# Xenopus tropicalis strap – Serine/threonine kinase receptor-associated protein

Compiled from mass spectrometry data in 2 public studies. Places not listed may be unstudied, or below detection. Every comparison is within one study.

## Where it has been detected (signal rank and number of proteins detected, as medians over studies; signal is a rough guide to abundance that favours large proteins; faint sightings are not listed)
* toe tip with claw; #510 of 2100 (1 study)
* embryo; #820 of 1900 (1 study)
* back skin; #1000 of 2100 (1 study)
* toe tip; #1100 of 2300 (1 study)

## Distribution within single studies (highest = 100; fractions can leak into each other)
* toe tip with claw 100, back skin 31, toe tip 27

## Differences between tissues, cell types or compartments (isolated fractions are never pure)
* Xenopus tropicalis; clawed inner toe tips vs back skin: 3.3× higher (n=3)